## Mus musculus Pnck, Calcium/calmodulin-dependent protein kinase type 1B

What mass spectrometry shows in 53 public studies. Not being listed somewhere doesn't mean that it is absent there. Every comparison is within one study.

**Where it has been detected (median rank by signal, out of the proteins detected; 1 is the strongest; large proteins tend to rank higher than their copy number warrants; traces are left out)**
* quadriceps muscle: #1100 of 3100 (1 study)
* hypothalamus: #1900 of 6200 (6 studies, 1400 to 2400)
* midbrain: #2100 of 5100 (1 study)
* nucleus accumbens: #2800 of 5400 (1 study)
* dentate gyrus granule cell layer: #2500 of 3700 (1 study)
* striatum: #3400 of 6500 (5 studies, 2100 to 4600)
* cortex: #3500 of 6700 (1 study)
* cultured hippocampal neurons: #2800 of 4400 (1 study)
* thalamus: #4100 of 8800 (1 study)
* brain: #3700 of 7100 (14 studies, middle half 3400 to 4300)
* hippocampus: #3300 of 5500 (15 studies, middle half 2700 to 3600)
* hippocampal neurons: #4000 of 7300 (2 studies, 3900 to 4200)
* primary neurons: #4800 of 9200 (1 study)
* cerebral cortex: #4600 of 7800 (2 studies, 4200 to 5100)
* cortical neurons: #5800 of 8600 (1 study)

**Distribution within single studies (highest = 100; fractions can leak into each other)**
* liver 100, brain 61, kidney 14
* septum 100, tectum 93, striatum 84, hippocampus 70, down to cerebellum 24

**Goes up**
* Pex2 knockout vs control — brainstem of 10-day-old mice — 1.7-fold (n=5)
* type 2 diabetes (DMSO vehicle) vs healthy control — hippocampus of adult mice — 1.5-fold (n=4)

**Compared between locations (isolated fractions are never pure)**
* cerebellum vs frontal cortex — Mus musculus — 2.6-fold lower (n=8)
* dorsal spinal cord vs dorsal root ganglia — Mus musculus — 6.8-fold higher (n=6)
* kidney vs brain — Mus musculus — 4.3-fold lower (n=2)
* liver vs brain — Mus musculus — 1.6-fold higher (n=2)

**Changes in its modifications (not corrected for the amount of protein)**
* S316 phosphorylation (Q9QYK9): pilocarpine-induced status epilepticus vs mock treatment, both 24 h after, diazepam given to both — hippocampus of adult male C57BL/6N mice — 1.7-fold lower (n=4)
* T337 phosphorylation (Q9QYK9): pilocarpine-induced status epilepticus vs mock treatment, both 24 h after, diazepam given to both — hippocampus of adult male C57BL/6N mice — 1.6-fold lower (n=4)